Title: PKS_ER domain-containing protein (LOC100800668), Glycine max

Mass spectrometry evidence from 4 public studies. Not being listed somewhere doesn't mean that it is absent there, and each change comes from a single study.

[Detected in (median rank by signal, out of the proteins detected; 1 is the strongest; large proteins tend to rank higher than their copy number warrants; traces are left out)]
- tofu | #150 of 1300 (1 study)
- alternative protein food | #290 of 4300 (1 study)
- seed | #360 of 3500 (1 study)
- miso (microbial community with Glycine max) | #220 of 1200 (1 study)
- root | #2000 of 5500 (1 study)

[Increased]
- roots including hypocotyl of 4-day-old soybean seedlings, cultivar Enrei; flooding (2 days) vs non-flooded, in wild type: 11× (n=3)
- roots including hypocotyl of 4-day-old soybean seedlings, flooding-tolerant mutant line; flooding (2 days) vs non-flooded, in mutant line: 12× (n=3)